Danio rerio prdx4 (thioredoxin-dependent peroxiredoxin)

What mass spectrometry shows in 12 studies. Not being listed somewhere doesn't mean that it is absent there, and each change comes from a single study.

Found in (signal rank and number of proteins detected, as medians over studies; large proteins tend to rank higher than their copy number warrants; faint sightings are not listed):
• PAC2 cells — #230 of 6400 (1 study)
• liver — #220 of 5200 (1 study)
• gastrointestinal tract — #290 of 1700 (1 study)
• larval trunk — #600 of 5700 (1 study)
• sperm — #1100 of 4700 (1 study)
• larva — #1100 of 3700 (2 studies, 920 to 1400)
• testis — #670 of 1100 (1 study)
• atrium — #1600 of 5300 (1 study)
• endothelial cells — #990 of 2000 (1 study)
• embryo — #940 of 1500 (1 study)
• ventricle — #1700 of 5000 (1 study)

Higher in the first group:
• bbs1 knockout vs wild type — whole eyes of adult zebrafish — 2.1x (n=4)